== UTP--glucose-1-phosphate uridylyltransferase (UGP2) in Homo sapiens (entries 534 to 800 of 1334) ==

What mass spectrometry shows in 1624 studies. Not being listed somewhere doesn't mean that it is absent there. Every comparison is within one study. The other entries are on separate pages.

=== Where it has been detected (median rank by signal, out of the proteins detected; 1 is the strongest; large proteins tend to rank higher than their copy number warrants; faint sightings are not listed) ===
* SQ20B cells  no. 610 of 3200 (1 study)
* OCI-AML2 cells  no. 780 of 5200 (2 studies, 580 to 980)
* Hs 578T cells  no. 810 of 5600 (2 studies, 630 to 990)
* CCRF-CEM cells  no. 650 of 3600 (1 study)
* neural progenitor cells  no. 820 of 5700 (5 studies, 320 to 1400)
* femoral artery  no. 650 of 3600 (1 study)
* substantia nigra  no. 610 of 3200 (4 studies, 520 to 690)
* SK-OV-3 cells  no. 680 of 3900 (5 studies, 560 to 1100)
* MCF7 cells  no. 720 of 4400 (32 studies, middle half 540 to 1000)
* bronchoalveolar lavage fluid  no. 470 of 1800 (5 studies, 340 to 930)
* induced hepatocytes  no. 840 of 5900 (1 study)
* occipital cortex  no. 680 of 3800 (1 study)
* NCI-H2030 cells  no. 820 of 5600 (2 studies, 630 to 1000)
* Mono-Mac-6 cells  no. 850 of 6000 (1 study)
* SK-N-SH cells  no. 630 of 3300 (1 study)
* sonicate fluid  no. 480 of 1900 (2 studies, 420 to 530)
* internal thoracic artery endothelial cells  no. 610 of 3000 (1 study)
* temporal lobe  no. 680 of 3800 (1 study)
* EGI-1 cells  no. 840 of 5800 (1 study)
* urinary bladder  no. 610 of 3100 (2 studies, 350 to 880)
* DAOY cells  no. 850 of 5900 (2 studies, 600 to 1100)
* SIG-M5 cells  no. 850 of 5800 (1 study)
* SNU-387 cells  no. 880 of 6300 (2 studies, 840 to 930)
* pancreatic stroma  no. 500 of 2000 (1 study)
* SNU-C5 cells  no. 1000 of 8000 (1 study)
* Tig120 fibroblasts  no. 660 of 3500 (1 study)
* kidney  no. 580 of 2700 (8 studies, middle half 450 to 700)
* SK-MEL-2 cells  no. 910 of 6600 (1 study)
* HPAC cells  no. 550 of 2400 (3 studies, 480 to 780)
* ECRF24 cells  no. 640 of 3300 (1 study)
* PL-21 cells  no. 850 of 5700 (1 study)
* KARPAS-45 cells  no. 650 of 3400 (1 study)
* brainstem organoids  no. 620 of 3000 (1 study)
* small airway  no. 580 of 2600 (1 study)
* epithelium overlying fibroblastic foci  no. 570 of 2500 (1 study)
* MM6 cells  no. 870 of 5900 (1 study)
* A549 cells (Homo sapiens with Influenza B virus)  no. 830 of 5300 (1 study)
* RD cells  no. 1000 of 7700 (2 studies, 520 to 1500)
* HEL92.1.7 cells  no. 870 of 5800 (1 study)
* RS4;11 cells  no. 870 of 5800 (1 study)
* KG-1 cells  no. 900 of 6000 (1 study)
* dentate gyrus  no. 800 of 4900 (1 study)
* A431/CCKBR cells  no. 680 of 3500 (1 study)
* SK-MEL-147 cells  no. 1000 of 8000 (1 study)
* RT-112 cells  no. 590 of 2600 (2 studies, 460 to 710)
* circulating osteoprogenitor cells  no. 620 of 2900 (1 study)
* HUVEC-CS cells  no. 900 of 5900 (1 study)
* SD-1 cells  no. 880 of 5700 (1 study)
* telencephalic organoids  no. 900 of 5900 (1 study)
* MDA-MB-231 cells  no. 770 of 4300 (38 studies, middle half 610 to 1100)
* OMM2.5 cells  no. 680 of 3400 (1 study)
* GSC456 glioblastoma stem cells  no. 980 of 7000 (1 study)
* NCI-H23 cells  no. 860 of 5400 (2 studies, 750 to 980)
* entorhinal cortex  no. 810 of 4800 (1 study)
* gastric tumor tissue immune cells  no. 480 of 1600 (1 study)
* hepatic progenitor cells  no. 680 of 3400 (1 study)
* cerebral organoids  no. 860 of 5400 (9 studies, middle half 430 to 1100)
* iPSC-derived cortical neurons  no. 870 of 5500 (2 studies, 770 to 970)
* colon submucosa/wall  no. 650 of 3000 (1 study)
* OE33 cells  no. 800 of 4600 (2 studies, 520 to 1100)
* MOLT-16 cells  no. 680 of 3400 (1 study)
* SET-2 cells  no. 910 of 5900 (1 study)
* podocytes  no. 610 of 2700 (2 studies, 590 to 630)
* umbilical artery  no. 260 of 500 (1 study)
* dorsal subventricular zone  no. 330 of 770 (1 study)
* anterior lens capsule  no. 870 of 5500 (1 study)
* BT-474 cells  no. 900 of 5800 (4 studies, 650 to 930)
* peripheral blood AML blasts  no. 880 of 5500 (1 study)
* RPTEC/TERT1 cells  no. 680 of 3300 (2 studies, 530 to 840)
* MOLM-13 cells  no. 830 of 4800 (4 studies, 510 to 1200)
* brain microvascular endothelial cells  no. 830 of 4900 (5 studies, 730 to 1300)
* jejunal enterocytes  no. 940 of 6200 (1 study)
* MIA PaCa-2 cells  no. 850 of 5100 (13 studies, middle half 760 to 1000)
* CA1 region of hippocampus  no. 870 of 5300 (1 study)
* 451Lu cells  no. 750 of 4000 (1 study)
* Ewing sarcoma xenograft tumors (Homo sapiens with Mus musculus)  no. 900 of 5600 (1 study)
* mural thrombus  no. 500 of 1700 (1 study)
* ML-2 cells  no. 920 of 5800 (1 study)
* ileum  no. 720 of 3500 (1 study)
* NCI-H929 cells  no. 1100 of 8500 (1 study)
* HGEK-16 gingival keratinocytes (Homo sapiens with Aggregatibacter aphrophilus)  no. 700 of 3300 (1 study)
* neuroepithelial stem cells  no. 690 of 3200 (1 study)
* T cells  no. 740 of 3700 (7 studies, 440 to 1400)
* HEK293T cells (Homo sapiens with Severe acute respiratory syndrome coronavirus 2)  no. 880 of 5200 (1 study)
* craniopharyngioma  no. 730 of 3600 (1 study)
* glomerulus  no. 520 of 1800 (5 studies, 480 to 1000)
* OVCAR-8 cells  no. 940 of 6000 (3 studies, 900 to 990)
* skin tumor  no. 980 of 6500 (1 study)
* lymphoblastoid cells  no. 730 of 3600 (2 studies, 490 to 980)
* blood  no. 570 of 2200 (2 studies, 150 to 980)
* differentiated neurons  no. 690 of 3200 (1 study)
* AC16 cells (Homo sapiens with Severe acute respiratory syndrome coronavirus 2)  no. 810 of 4400 (1 study)
* MAST109 cells  no. 1100 of 8700 (1 study)
* HT-1080 cells  no. 880 of 5000 (5 studies, 710 to 990)
* cerebral thrombus  no. 290 of 530 (1 study)
* PSN1 cells  no. 1200 of 8900 (1 study)
* bronchoalveolar lavage fluid (Homo sapiens with Severe acute respiratory syndrome coronavirus 2)  no. 330 of 720 (1 study)
* colorectal adenoma  no. 900 of 5200 (2 studies, 730 to 1100)
* 22Rv1 cells  no. 900 of 5200 (7 studies, 650 to 3200)
* 92-1 cells  no. 670 of 2900 (1 study)
* umbilical vein endothelial cells  no. 800 of 4100 (6 studies, 660 to 1500)
* A549 cells (Homo sapiens with Severe acute respiratory syndrome coronavirus 2)  no. 790 of 4100 (4 studies, 590 to 1100)
* HL-60 cells  no. 840 of 4600 (6 studies, 530 to 3500)
* proximal tubular epithelial cells  no. 990 of 6400 (1 study)
* MDA-MB-231-LM2 cells  no. 940 of 5600 (1 study)
* HEL cells  no. 930 of 5500 (1 study)
* A2780 cells  no. 980 of 6100 (4 studies, 610 to 1400)
* neural stem cell spheroids  no. 650 of 2600 (1 study)
* SW1990 cells  no. 1100 of 7000 (1 study)
* epithelial cells  no. 670 of 2900 (1 study)
* JeKo-1 cells  no. 940 of 5500 (1 study)
* ME-1 cells  no. 960 of 5800 (1 study)
* high-grade glioma  no. 740 of 3500 (2 studies, 620 to 870)
* CFPAC-1 cells  no. 590 of 2200 (2 studies, 550 to 640)
* SW620 cells  no. 900 of 5000 (6 studies, 600 to 1200)
* CD34+ bone marrow cells  no. 810 of 4100 (1 study)
* reticulocytes  no. 440 of 1200 (1 study)
* pluripotent stem cell-derived neurons  no. 810 of 4100 (1 study)
* AML blasts  no. 970 of 5800 (2 studies, 760 to 1200)
* saliva  no. 360 of 810 (8 studies, middle half 310 to 430)
* myotubes  no. 640 of 2500 (3 studies, 160 to 810)
* Mast97 cells  no. 1200 of 8700 (1 study)
* carotid artery  no. 600 of 2200 (1 study)
* OMM2.3 cells  no. 750 of 3300 (1 study)
* U251 cells  no. 960 of 5400 (3 studies, 930 to 1000)
* pancreatic β-like cell spheroids  no. 630 of 2400 (1 study)
* WM-266-4 cells  no. 650 of 2500 (1 study)
* vertebral bone marrow  no. 360 of 760 (1 study)
* OVCAR-3 cells  no. 1100 of 7300 (3 studies, 520 to 1400)
* triple-negative breast cancer cells  no. 630 of 2300 (1 study)
* PLB-985 cells  no. 1000 of 5900 (1 study)
* HFE cells  no. 540 of 1700 (1 study)
* SK-HEP-1 cells  no. 800 of 3600 (1 study)
* arterial media  no. 340 of 670 (1 study)
* THP-1 cells (Homo sapiens with Mycobacterium marinum)  no. 730 of 3100 (1 study)
* tonsil  no. 800 of 3600 (2 studies, 380 to 1200)
* Merkel cell carcinoma xenograft tumor (Homo sapiens with Mus musculus)  no. 1400 of 11000 (1 study)
* wound fluid  no. 370 of 750 (1 study)
* HK-2 cells  no. 910 of 4600 (2 studies, 500 to 1300)
* QBI-293 cells  no. 1100 of 7000 (1 study)
* dermal interstitial fluid  no. 480 of 1300 (1 study)
* bone marrow  no. 840 of 3800 (2 studies, 810 to 860)
* TIG-3 cells  no. 1100 of 6700 (1 study)
* meninges  no. 710 of 2800 (2 studies, 660 to 760)
* K562 cells  no. 1000 of 5900 (23 studies, middle half 770 to 1300)
* HaCaT cells  no. 770 of 3200 (6 studies, 660 to 920)
* brain parenchyma  no. 320 of 570 (1 study)
* meningioma  no. 630 of 2100 (1 study)
* MKN cells  no. 640 of 2200 (1 study)
* perirhinal cortex  no. 950 of 4900 (1 study)
* PL45 cells  no. 680 of 2500 (1 study)
* fibroblastic foci  no. 610 of 2000 (2 studies, 410 to 810)
* HPNE cells  no. 960 of 4900 (1 study)
* hCMEC/D3 cells  no. 1000 of 5500 (2 studies, 790 to 1200)
* umbilical cord blood  no. 640 of 2200 (1 study)
* uterosacral ligament  no. 400 of 870 (1 study)
* retina  no. 880 of 4100 (2 studies, 450 to 1300)
* KM12SM cells  no. 1100 of 6700 (1 study)
* parietal cortex  no. 840 of 3700 (1 study)
* hESC-derived organoids  no. 1200 of 7200 (1 study)
* pancreatic cancer cells  no. 1100 of 6300 (3 studies, 960 to 2400)
* HPDE cells  no. 700 of 2500 (1 study)
* glomeruli  no. 860 of 3800 (2 studies, 620 to 1100)
* decidua  no. 610 of 1900 (1 study)
* BLM cells  no. 1200 of 7700 (1 study)
* ReN-derived astrocytes  no. 670 of 2300 (1 study)
* striatum  no. 400 of 840 (1 study)
* HFF cells infected with parasites (Toxoplasma gondii with Homo sapiens)  no. 890 of 4000 (1 study)
* diffuse intrinsic pontine glioma cells  no. 720 of 2600 (1 study)
* seminal vesicle  no. 600 of 1800 (1 study)
* IMR-90 cells  no. 1200 of 7500 (1 study)
* A549 cells (Homo sapiens with Human adenovirus C serotype 5)  no. 1100 of 5600 (1 study)
* HGEK-16 gingival keratinocytes (Homo sapiens with Aggregatibacter actinomycetemcomitans)  no. 820 of 3300 (1 study)
* jejunal mucosa  no. 1100 of 6400 (1 study)
* HGEK-16 gingival keratinocytes (Homo sapiens with Aggregatibacter aphrophilus with Aggregatibacter actinomycetemcomitans)  no. 820 of 3300 (1 study)
* ES-2 cells  no. 990 of 4800 (1 study)
* Caki-2 cells  no. 820 of 3300 (1 study)
* RC-K8 cells  no. 1300 of 7800 (1 study)
* thyroid  no. 630 of 1900 (2 studies, 420 to 840)
* HGEK-16 gingival keratinocytes  no. 800 of 3100 (1 study)
* BxPC-3 cells  no. 830 of 3300 (3 studies, 830 to 1000)
* MFM223 and MDA-MB-231 cells  no. 1200 of 6900 (1 study)
* cortical neurons  no. 670 of 2200 (1 study)
* C1R cells  no. 680 of 2200 (1 study)
* DKFZ-BT66 cells  no. 1100 of 5700 (1 study)
* glioblastoma stem cells  no. 840 of 3400 (1 study)
* A431 cells  no. 1100 of 6200 (4 studies, 1100 to 2600)
* RPMI-8226 cells  no. 1100 of 6200 (2 studies, 1100 to 1200)
* lateral ganglionic eminence  no. 400 of 770 (1 study)
* HPAF-II cells  no. 760 of 2700 (3 studies, 420 to 1200)
* KCNR cells  no. 1400 of 8700 (1 study)
* SW480 and SW620 cells  no. 880 of 3700 (1 study)
* GAMG cells  no. 1200 of 6600 (1 study)
* motor cortex  no. 810 of 3000 (1 study)
* U-87 MG cells  no. 800 of 3000 (3 studies, 680 to 1000)
* LP-1 cells  no. 1300 of 8100 (1 study)
* stratum corneum  no. 870 of 3500 (1 study)
* Huh7 cells (Homo sapiens with Zika virus)  no. 620 of 1800 (1 study)
* H4 cells  no. 1100 of 5100 (1 study)
* BEAS-2B cells  no. 740 of 2500 (3 studies, 630 to 1200)
* 293T cells (Homo sapiens with Severe acute respiratory syndrome coronavirus 2)  no. 1300 of 7600 (1 study)
* HCC827 cells  no. 1000 of 4500 (2 studies, 190 to 1800)
* epidermal keratinocytes  no. 810 of 2900 (3 studies, 180 to 1300)
* cervix  no. 320 of 460 (1 study)
* adipose-derived stem cells  no. 830 of 3100 (1 study)
* subplate  no. 430 of 830 (1 study)
* Huh7 cells (Homo sapiens with Poliovirus)  no. 640 of 1800 (1 study)
* neuroblastoma cells  no. 930 of 3800 (1 study)
* RCC4 cells  no. 1200 of 6300 (1 study)
* T24 cells  no. 840 of 3000 (3 studies, 620 to 1000)
* UT-7 cells  no. 1200 of 5900 (1 study)
* Purkinje cells  no. 900 of 3400 (1 study)
* Capan-2 cells  no. 760 of 2400 (3 studies, 470 to 800)
* 786-O cells  no. 620 of 1600 (3 studies, 100 to 1200)
* HSMM-C3 cells  no. 1000 of 4100 (1 study)
* H1944 cells  no. 800 of 2700 (1 study)
* SK-MEL-239 cells  no. 1100 of 4700 (1 study)
* MDA-MB-415 cells  no. 990 of 4000 (1 study)
* UPMD2 cells  no. 880 of 3200 (1 study)
* prostate  no. 790 of 2500 (3 studies, 510 to 1300)
* esophagus  no. 830 of 2800 (6 studies, 380 to 1100)
* Caki-1 cells  no. 740 of 2200 (3 studies, 650 to 820)
* sweat  no. 480 of 920 (2 studies, 470 to 490)
* A673 cells  no. 1200 of 5900 (2 studies, 910 to 1500)
* ACHN cells  no. 930 of 3400 (1 study)
* JSQ-3 cells  no. 910 of 3300 (1 study)
* Huh1 cells  no. 1200 of 5900 (2 studies, 1100 to 1400)
* bladder cancer cell lines  no. 1100 of 4900 (1 study)
* MEG-01 cells  no. 1400 of 7300 (2 studies, 880 to 1900)
* SCC61 cells  no. 930 of 3300 (1 study)
* spleen  no. 930 of 3200 (1 study)
* SH-SY5Y cells  no. 1400 of 7100 (13 studies, middle half 930 to 1900)
* esophageal epithelium  no. 820 of 2500 (1 study)
* intermediate monocytes  no. 1000 of 4100 (1 study)
* tumor-associated macrophages  no. 1100 of 4700 (2 studies, 120 to 2100)
* MDA-MB-436 cells  no. 670 of 1600 (1 study)
* HCT116 cells  no. 1200 of 5400 (31 studies, middle half 1000 to 1400)
* Ewing sarcoma cells  no. 1400 of 7300 (1 study)
* SUIT-2 cells  no. 800 of 2300 (2 studies, 690 to 920)
* appendix  no. 750 of 2000 (1 study)
* prostate cancer cells  no. 1500 of 8400 (2 studies, 1100 to 2000)
* gastric tumor stroma  no. 670 of 1500 (1 study)
* small intestine epithelium  no. 510 of 890 (1 study)
* double-positive cells  no. 1300 of 5800 (1 study)
* Patu-T cells  no. 910 of 2800 (1 study)
* T47D cells  no. 1100 of 4300 (8 studies, middle half 810 to 1300)
* medial ganglionic eminence  no. 480 of 760 (1 study)
* trigeminal ganglion  no. 840 of 2300 (1 study)
* neurons  no. 1300 of 5800 (1 study)
* RKO cells  no. 1300 of 5200 (7 studies, 960 to 1800)
* H460 cells  no. 1400 of 6500 (1 study)
* HEK293 Flp-In cells  no. 1600 of 8400 (1 study)
* NCI-H292 cells  no. 800 of 2000 (1 study)
* bone marrow-derived mesenchymal stromal cells  no. 450 of 650 (1 study)
* iPSC-derived podocytes  no. 1000 of 3400 (1 study)
* H1975 cells  no. 980 of 3000 (1 study)
* NCH82 cells  no. 910 of 2600 (1 study)
* SW1710 cells  no. 900 of 2500 (1 study)
* A375R cells  no. 1300 of 5600 (1 study)
* WaGa cells (Homo sapiens with Merkel cell polyomavirus)  no. 1200 of 4200 (1 study)
* MelJuSo cells  no. 1300 of 5000 (2 studies, 950 to 1600)
* WPMY-1 cells  no. 1000 of 3100 (1 study)
* MO3.13 cells  no. 810 of 2000 (3 studies, 280 to 1100)
* H292 cells  no. 740 of 1700 (1 study)
* SU.86.86 cells  no. 1600 of 7900 (1 study)
* intrahepatic cholangiocarcinoma cell lines  no. 940 of 2700 (1 study)
* 143B cells  no. 1200 of 4500 (1 study)